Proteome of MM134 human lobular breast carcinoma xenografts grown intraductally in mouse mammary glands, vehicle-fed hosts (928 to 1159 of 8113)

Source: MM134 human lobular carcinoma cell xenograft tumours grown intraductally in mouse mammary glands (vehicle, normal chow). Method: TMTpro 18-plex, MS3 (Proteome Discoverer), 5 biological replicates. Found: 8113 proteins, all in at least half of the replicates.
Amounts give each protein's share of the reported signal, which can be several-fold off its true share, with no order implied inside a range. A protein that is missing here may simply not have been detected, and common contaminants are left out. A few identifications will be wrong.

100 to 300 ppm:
- ACAD9 – Complex I assembly factor ACAD9, mitochondrial from Homo sapiens
- ACAT2 – Acetyl-CoA acetyltransferase, cytosolic from Homo sapiens
- Acbd3 – Golgi resident protein GCP60 from Mus musculus
- ACOT13 – Acyl-coenzyme A thioesterase 13 from Homo sapiens
- ADNP – Activity-dependent neuroprotector homeobox protein from Homo sapiens
- AGRN – Agrin from Homo sapiens
- Aldh6a1 – Methylmalonate-semialdehyde/malonate-semialdehyde dehydrogenase [acylating], mitochondrial from Mus musculus
- AP2B1 – AP-2 complex subunit beta from Homo sapiens
- API5 – Apoptosis inhibitor 5 from Homo sapiens
- APOBEC3G – DNA dC->dU-editing enzyme APOBEC-3G from Homo sapiens
- ARHGAP35 – Rho GTPase-activating protein 35 from Homo sapiens
- ARRB1 – Beta-arrestin-1 from Homo sapiens
- ASAH1 – Acid ceramidase from Homo sapiens
- Asah1 – Acid ceramidase from Mus musculus
- Atic – Bifunctional purine biosynthesis protein ATIC from Mus musculus
- ATL3 – Atlastin-3 from Homo sapiens
- Atp1b1 – Sodium/potassium-transporting ATPase subunit beta-1 from Mus musculus
- AZGP1 – Zinc-alpha-2-glycoprotein from Homo sapiens
- BAG3 – BAG family molecular chaperone regulator 3 from Homo sapiens
- BCAT2 – Branched-chain-amino-acid aminotransferase, mitochondrial from Homo sapiens
- BCL2L13 – Bcl-2-like protein 13 from Homo sapiens
- BOD1L1 – Biorientation of chromosomes in cell division protein 1-like 1 from Homo sapiens
- C9orf78 – Splicing factor C9orf78 from Homo sapiens
- CALCOCO2 – Calcium-binding and coiled-coil domain-containing protein 2 from Homo sapiens
- Cavin3 – Caveolae-associated protein 3 from Mus musculus
- CBR4 – 3-oxoacyl-[acyl-carrier-protein] reductase from Homo sapiens
- CCAR1 – Cell division cycle and apoptosis regulator protein 1 from Homo sapiens
- CCDC86 – Coiled-coil domain-containing protein 86 from Homo sapiens
- CHERP – Calcium homeostasis endoplasmic reticulum protein from Homo sapiens
- Ckap4 – Cytoskeleton-associated protein 4 from Mus musculus
- CKAP5 – Cytoskeleton-associated protein 5 from Homo sapiens
- CKMT1A – Creatine kinase U-type, mitochondrial from Homo sapiens
- CLNS1A – Methylosome subunit pICln from Homo sapiens
- Col6a2 – Collagen alpha-2(VI) chain from Mus musculus
- Cops5 – COP9 signalosome complex subunit 5 from Mus musculus
- COPS6 – COP9 signalosome complex subunit 6 from Homo sapiens
- CPD – Carboxypeptidase D from Homo sapiens
- Cpt2 – Carnitine O-palmitoyltransferase 2, mitochondrial from Mus musculus
- CRMP1 – Dihydropyrimidinase-related protein 1 from Homo sapiens
- CTSB – Cathepsin B from Homo sapiens
- CYB5R3 – NADH-cytochrome b5 reductase 3 from Homo sapiens
- DAG1 – Dystroglycan 1 from Homo sapiens
- DBR1 – Lariat debranching enzyme from Homo sapiens
- DDOST – Dolichyl-diphosphooligosaccharide--protein glycosyltransferase 48 kDa subunit from Homo sapiens
- Decr1 – 2,4-dienoyl-CoA reductase [(3E)-enoyl-CoA-producing], mitochondrial from Mus musculus
- DEK – Protein DEK from Homo sapiens
- DIAPH1 – Protein diaphanous homolog 1 from Homo sapiens
- Dlgap4 – Disks large-associated protein 4 from Mus musculus
- DNMT1 – DNA (cytosine-5)-methyltransferase 1 from Homo sapiens
- Eci1 – Enoyl-CoA delta isomerase 1, mitochondrial from Mus musculus
- EDF1 – Endothelial differentiation-related factor 1 from Homo sapiens
- EIF2A – Eukaryotic translation initiation factor 2A from Homo sapiens
- EIF3M – Eukaryotic translation initiation factor 3 subunit M from Homo sapiens
- EIF4A1 – Eukaryotic initiation factor 4A-I from Homo sapiens
- ERI3 – ERI1 exoribonuclease 3 from Homo sapiens
- Etfa – Electron transfer flavoprotein subunit alpha, mitochondrial from Mus musculus
- ETFA – Electron transfer flavoprotein subunit alpha, mitochondrial from Homo sapiens
- EWSR1 – RNA-binding protein EWS from Homo sapiens
- EXOC7 – Exocyst complex component 7 from Homo sapiens
- F2 – Prothrombin from Mus musculus
- FAM120A – Constitutive coactivator of PPAR-gamma-like protein 1 from Homo sapiens
- FAM136A – Protein FAM136A from Homo sapiens
- Fetub – Fetuin-B from Mus musculus
- Fgb – Fibrinogen beta chain from Mus musculus
- FGFR1 – Fibroblast growth factor receptor 1 from Homo sapiens
- FIP1L1 – Pre-mRNA 3'-end-processing factor FIP1 from Homo sapiens
- FKBP10 – Peptidyl-prolyl cis-trans isomerase FKBP10 from Homo sapiens
- FLNA – Filamin-A from Homo sapiens
- FLOT1 – Flotillin-1 from Homo sapiens
- FLYWCH2 – FLYWCH family member 2 from Homo sapiens
- FUBP3 – Far upstream element-binding protein 3 from Homo sapiens
- GALNT6 – Polypeptide N-acetylgalactosaminyltransferase 6 from Homo sapiens
- Ganab – Neutral alpha-glucosidase AB from Mus musculus
- GBF1 – Golgi-specific brefeldin A-resistance guanine nucleotide exchange factor 1 from Homo sapiens
- Gda – Guanine deaminase from Mus musculus
- GLTP – Glycolipid transfer protein from Homo sapiens
- Gnas – Guanine nucleotide-binding protein G(s) subunit alpha isoforms XLas from Mus musculus
- Gpi – Glucose-6-phosphate isomerase from Mus musculus
- GRIPAP1 – GRIP1-associated protein 1 from Homo sapiens
- GSTM4 – Glutathione S-transferase Mu 4 from Homo sapiens
- GTF3C1 – General transcription factor 3C polypeptide 1 from Homo sapiens
- GTF3C4 – General transcription factor 3C polypeptide 4 from Homo sapiens
- Hadha – Trifunctional enzyme subunit alpha, mitochondrial from Mus musculus
- HDAC6 – Protein deacetylase HDAC6 from Homo sapiens
- HEXA – Beta-hexosaminidase subunit alpha from Homo sapiens
- HIBADH – 3-hydroxyisobutyrate dehydrogenase, mitochondrial from Homo sapiens
- Hnrnpab – Heterogeneous nuclear ribonucleoprotein A/B from Mus musculus
- Hnrnpu – Heterogeneous nuclear ribonucleoprotein U from Mus musculus
- HP1BP3 – Heterochromatin protein 1-binding protein 3 from Homo sapiens
- HSDL2 – Hydroxysteroid dehydrogenase-like protein 2 from Homo sapiens
- Hspa4 – Heat shock 70 kDa protein 4 from Mus musculus
- HSPA4L – Heat shock 70 kDa protein 4L from Homo sapiens
- Hspe1 – 10 kDa heat shock protein, mitochondrial from Mus musculus
- Hyou1 – Hypoxia up-regulated protein 1 from Mus musculus
- Icam1 – Intercellular adhesion molecule 1 from Mus musculus
- IFT27 – Intraflagellar transport protein 27 homolog from Homo sapiens
- IMPA1 – Inositol monophosphatase 1 from Homo sapiens
- IMPDH2 – Inosine-5'-monophosphate dehydrogenase 2 from Homo sapiens
- Itga1 – Integrin alpha-1 from Mus musculus
- KARS1 – Lysine--tRNA ligase from Homo sapiens
- KIF5B – Kinesin-1 heavy chain from Homo sapiens
- KLC1 – Kinesin light chain 1 from Homo sapiens
- Lama4 – Laminin subunit alpha-4 from Mus musculus
- Lamb1 – Laminin subunit beta-1 from Mus musculus
- LARP7 – La-related protein 7 from Homo sapiens
- Lcp1 – Plastin-2 from Mus musculus
- Ldhb – L-lactate dehydrogenase B chain from Mus musculus
- LMAN2 – Vesicular integral-membrane protein VIP36 from Homo sapiens
- LRPAP1 – Alpha-2-macroglobulin receptor-associated protein from Homo sapiens
- Macroh2a2 – Core histone macro-H2A.2 from Mus musculus
- MAGI1 – Membrane-associated guanylate kinase, WW and PDZ domain-containing protein 1 from Homo sapiens
- MAP1S – Microtubule-associated protein 1S from Homo sapiens
- MCM6 – DNA replication licensing factor MCM6 from Homo sapiens
- METAP2 – Methionine aminopeptidase 2 from Homo sapiens
- MGME1 – Mitochondrial genome maintenance exonuclease 1 from Homo sapiens
- MPI – Mannose-6-phosphate isomerase from Homo sapiens
- Mpz – Myelin protein P0 from Mus musculus
- MSH6 – DNA mismatch repair protein Msh6 from Homo sapiens
- MTOR – Serine/threonine-protein kinase mTOR from Homo sapiens
- Mvp – Major vault protein from Mus musculus
- MVP – Major vault protein from Homo sapiens
- MXRA7 – Matrix-remodeling-associated protein 7 from Homo sapiens
- NAE1 – NEDD8-activating enzyme E1 regulatory subunit from Homo sapiens
- NARS1 – Asparagine--tRNA ligase, cytoplasmic from Homo sapiens
- NDUFA2 – NADH dehydrogenase [ubiquinone] 1 alpha subcomplex subunit 2 from Homo sapiens
- NEK9 – Serine/threonine-protein kinase Nek9 from Homo sapiens
- NEMF – Ribosome quality control complex subunit NEMF from Homo sapiens
- Nid2 – Nidogen-2 from Mus musculus
- NLN – Neurolysin, mitochondrial from Homo sapiens
- NNT – NAD(P) transhydrogenase, mitochondrial from Homo sapiens
- NOP2 – 28S rRNA (cytosine(4447)-C(5))-methyltransferase from Homo sapiens
- Npl – N-acetylneuraminate lyase from Mus musculus
- NPLOC4 – Nuclear protein localization protein 4 homolog from Homo sapiens
- NRDC – Nardilysin from Homo sapiens
- NUP54 – Nucleoporin p54 from Homo sapiens
- OSBP – Oxysterol-binding protein 1 from Homo sapiens
- PANK4 – 4'-phosphopantetheine phosphatase from Homo sapiens
- Parva – Alpha-parvin from Mus musculus
- PCDH1 – Protocadherin-1 from Homo sapiens
- PCNP – PEST proteolytic signal-containing nuclear protein from Homo sapiens
- PDHB – Pyruvate dehydrogenase E1 component subunit beta, mitochondrial from Homo sapiens
- Pdia6 – Protein disulfide-isomerase A6 from Mus musculus
- PEPD – Xaa-Pro dipeptidase from Homo sapiens
- PFKM – ATP-dependent 6-phosphofructokinase, muscle type from Homo sapiens
- PMVK – Phosphomevalonate kinase from Homo sapiens
- POGZ – Pogo transposable element with ZNF domain from Homo sapiens
- POLR2B – DNA-directed RNA polymerase II subunit RPB2 from Homo sapiens
- Ppil1 – Peptidyl-prolyl cis-trans isomerase-like 1 from Mus musculus
- PPME1 – Protein phosphatase methylesterase 1 from Homo sapiens
- PPP1R8 – Nuclear inhibitor of protein phosphatase 1 from Homo sapiens
- PPP3R1 – Calcineurin subunit B type 1 from Homo sapiens
- PPP4C – Serine/threonine-protein phosphatase 4 catalytic subunit from Homo sapiens
- PPP4R2 – Serine/threonine-protein phosphatase 4 regulatory subunit 2 from Homo sapiens
- PPT1 – Palmitoyl-protein thioesterase 1 from Homo sapiens
- Prdx3 – Thioredoxin-dependent peroxide reductase, mitochondrial from Mus musculus
- PRPF19 – Pre-mRNA-processing factor 19 from Homo sapiens
- PSAP – Prosaposin from Homo sapiens
- Psma1 – Proteasome subunit alpha type-1 from Mus musculus
- PSMA7 – Proteasome subunit alpha type-7 from Homo sapiens
- PSMB5 – Proteasome subunit beta type-5 from Homo sapiens
- PSME3 – Proteasome activator complex subunit 3 from Homo sapiens
- PTGR1 – Prostaglandin reductase 1 from Homo sapiens
- PTPN12 – Tyrosine-protein phosphatase non-receptor type 12 from Homo sapiens
- PTPRF – Receptor-type tyrosine-protein phosphatase F from Homo sapiens
- QDPR – Dihydropteridine reductase from Homo sapiens
- RAD23B – UV excision repair protein RAD23 homolog B from Homo sapiens
- RECQL – ATP-dependent DNA helicase Q1 from Homo sapiens
- RIDA – 2-iminobutanoate/2-iminopropanoate deaminase from Homo sapiens
- Rnh1 – Ribonuclease inhibitor from Mus musculus
- RO60 – RNA-binding protein RO60 from Homo sapiens
- RPL22 – Large ribosomal subunit protein eL22 from Homo sapiens
- RPL38 – Large ribosomal subunit protein eL38 from Homo sapiens
- RPLP1 – Large ribosomal subunit protein P1 from Homo sapiens
- RPN2 – Dolichyl-diphosphooligosaccharide--protein glycosyltransferase subunit 2 from Homo sapiens
- RPS16 – Small ribosomal subunit protein uS9 from Homo sapiens
- RPS24 – Small ribosomal subunit protein eS24 from Homo sapiens
- SAFB – Scaffold attachment factor B1 from Homo sapiens
- SARNP – SAP domain-containing ribonucleoprotein from Homo sapiens
- SARS2 – Serine--tRNA ligase, mitochondrial from Homo sapiens
- SDHA – Succinate dehydrogenase [ubiquinone] flavoprotein subunit, mitochondrial from Homo sapiens
- SERPINA3 – Alpha-1-antichymotrypsin from Homo sapiens
- SERPINB6 – Serpin B6 from Homo sapiens
- SERPINH1 – Serpin H1 from Homo sapiens
- SFPQ – Splicing factor, proline- and glutamine-rich from Homo sapiens
- SGTA – Small glutamine-rich tetratricopeptide repeat-containing protein alpha from Homo sapiens
- Sh3glb2 – Endophilin-B2 from Mus musculus
- SLC1A4 – Neutral amino acid transporter A from Homo sapiens
- SLC3A2 – Amino acid transporter heavy chain SLC3A2 from Homo sapiens
- SLTM – SAFB-like transcription modulator from Homo sapiens
- SON – Protein SON from Homo sapiens
- Sptb – Spectrin beta chain, erythrocytic from Mus musculus
- SRSF2 – Serine/arginine-rich splicing factor 2 from Homo sapiens
- SSRP1 – FACT complex subunit SSRP1 from Homo sapiens
- STAMBP – STAM-binding protein from Homo sapiens
- STAT3 – Signal transducer and activator of transcription 3 from Homo sapiens
- STAU1 – Double-stranded RNA-binding protein Staufen homolog 1 from Homo sapiens
- SZRD1 – SUZ RNA-binding domain-containing from Homo sapiens
- TACC2 – Transforming acidic coiled-coil-containing protein 2 from Homo sapiens
- TCERG1 – Transcription elongation regulator 1 from Homo sapiens
- TDP2 – Tyrosyl-DNA phosphodiesterase 2 from Homo sapiens
- TFAM – Transcription factor A, mitochondrial from Homo sapiens
- TFG – Protein TFG from Homo sapiens
- TFRC – Transferrin receptor protein 1 from Homo sapiens
- Tgfbi – Transforming growth factor-beta-induced protein ig-h3 from Mus musculus
- Tgm2 – Protein-glutamine gamma-glutamyltransferase 2 from Mus musculus
- TLN1 – Talin-1 from Homo sapiens
- TMEM263 – Transmembrane protein 263 from Homo sapiens
- TOP2A – DNA topoisomerase 2-alpha from Homo sapiens
- TPD52 – Tumor protein D52 from Homo sapiens
- TRIM3 – Tripartite motif-containing protein 3 from Homo sapiens
- TSNAX – Translin-associated protein X from Homo sapiens
- Ttn – Titin from Mus musculus
- Ttr – Transthyretin from Mus musculus
- TUBA1A – Tubulin alpha-1A chain from Homo sapiens
- TXNDC12 – Thioredoxin domain-containing protein 12 from Homo sapiens
- TXNDC5 – Thioredoxin domain-containing protein 5 from Homo sapiens
- TXNRD1 – Thioredoxin reductase 1, cytoplasmic from Homo sapiens
- U2SURP – U2 snRNP-associated SURP motif-containing protein from Homo sapiens
- UBA2 – SUMO-activating enzyme subunit 2 from Homo sapiens
- UBFD1 – Ubiquitin domain-containing protein UBFD1 from Homo sapiens
- UBR5 – E3 ubiquitin-protein ligase UBR5 from Homo sapiens
- UBR7 – Putative E3 ubiquitin-protein ligase UBR7 from Homo sapiens
- Uqcrc2 – Cytochrome b-c1 complex subunit 2, mitochondrial from Mus musculus
- USP24 – Ubiquitin carboxyl-terminal hydrolase 24 from Homo sapiens
- VAMP8 – Vesicle-associated membrane protein 8 from Homo sapiens
- VCPIP1 – Deubiquitinating protein VCPIP1 from Homo sapiens
- Vim – Vimentin from Mus musculus
- WDR44 – WD repeat-containing protein 44 from Homo sapiens
- YKT6 – Synaptobrevin homolog YKT6 from Homo sapiens
- YWHAH – 14-3-3 protein eta from Homo sapiens
- ZC3H4 – Zinc finger CCCH domain-containing protein 4 from Homo sapiens
- ZCCHC8 – Zinc finger CCHC domain-containing protein 8 from Homo sapiens